Short hnRNP R isoform versus EGFP anti-HA pull-downs from human HEK293TN cells, without nuclease

Human HEK293TN cells were transfected with HA-tagged hnRNP R short isoform or HA-tagged EGFP as a control. The short isoform is a natural splice form that lacks the N-terminal acidic domain. The cells were not irradiated, and proteins were purified with anti-HA beads without nuclease treatment, so partners bridged by RNA or DNA are retained. hnRNP R is an RNA-binding protein involved in mRNA processing and transport in neurons.

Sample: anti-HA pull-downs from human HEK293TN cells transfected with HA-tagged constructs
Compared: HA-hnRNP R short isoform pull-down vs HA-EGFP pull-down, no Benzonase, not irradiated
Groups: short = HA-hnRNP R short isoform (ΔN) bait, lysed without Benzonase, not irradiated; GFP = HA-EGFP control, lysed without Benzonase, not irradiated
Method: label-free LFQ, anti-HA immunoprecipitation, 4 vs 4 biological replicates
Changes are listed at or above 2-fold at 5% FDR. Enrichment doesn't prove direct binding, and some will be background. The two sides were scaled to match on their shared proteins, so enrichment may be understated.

Of 975 proteins tested, 28 were enriched.

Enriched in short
Hnrnpr – Heterogeneous nuclear ribonucleoprotein Q: 74-fold, 4/4 agree
Mrps35 – Small ribosomal subunit protein mS35: 15-fold, 4/4 agree
Caprin1 – Caprin-1: 8.4-fold, 4/4 agree
Larp1 – La-related protein 1: 6.7-fold, 4/4 agree
Ybx1 – Y-box-binding protein 1: 6.1-fold, 4/4 agree
Cpsf1 – Cleavage and polyadenylation specificity factor subunit 1: 5.3-fold, 4/4 agree
Hnrnpa0 – Heterogeneous nuclear ribonucleoprotein A0: 4.6-fold, 4/4 agree
Rps12 – Small ribosomal subunit protein eS12: 4.5-fold, 4/4 agree
Hnrnpab – Heterogeneous nuclear ribonucleoprotein A/B: 4.4-fold, 4/4 agree
Ltv1 – Protein LTV1 homolog: 4-fold, 4/4 agree
Pabpc1 – Polyadenylate-binding protein 1: 3.9-fold, 4/4 agree
Pabpc4 – Polyadenylate-binding protein: 3.7-fold, 4/4 agree
Rpl19 – Large ribosomal subunit protein eL19: 3.6-fold, 4/4 agree
Syncrip – Heterogeneous nuclear ribonucleoprotein Q: 3.5-fold, 4/4 agree
Zfr – Zinc finger RNA-binding protein: 3.4-fold, 4/4 agree
G3bp2 – Ras GTPase-activating protein-binding protein 2: 3.4-fold, 4/4 agree
Igf2bp3 – Insulin-like growth factor 2 mRNA-binding protein 3: 3.3-fold, 4/4 agree
Strbp – Spermatid perinuclear RNA-binding protein: 3.2-fold, 4/4 agree
Ilf3 – Interleukin enhancer-binding factor 3: 2.8-fold, 4/4 agree

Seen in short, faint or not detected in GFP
C1qbp – Complement component 1 Q subcomponent-binding protein, mitochondrial: 4/4 replicates
Mrps22 – Small ribosomal subunit protein mS22: 4/4 replicates
Pura – Transcriptional activator protein Pur-alpha: 4/4 replicates
Cpsf4 – Cleavage and polyadenylation specificity factor subunit 4: 4/4 replicates
Lsm14a – Protein LSM14 homolog A: 4/4 replicates
Mrpl13 – Large ribosomal subunit protein uL13m: 4/4 replicates
Ncbp3 – Nuclear cap-binding protein subunit 3: 4/4 replicates
Prrc2a – Protein PRRC2A: 4/4 replicates
Rbms1 – RNA-binding motif, single-stranded-interacting protein 1: 4/4 replicates

Besides the bait, the enriched proteins are mostly mRNA-binding factors found in cytoplasmic and nuclear messenger ribonucleoprotein particles. These include the poly(A)-binding proteins Pabpc1 and Pabpc4, Caprin-1, G3bp2, Larp1, the Y-box protein Ybx1, several hnRNPs and the cleavage and polyadenylation factors Cpsf1 and Cpsf4. A few mitochondrial ribosomal proteins also appear; these often stick nonspecifically in pull-downs. Names are those of the mouse orthologues because identification used mouse sequences.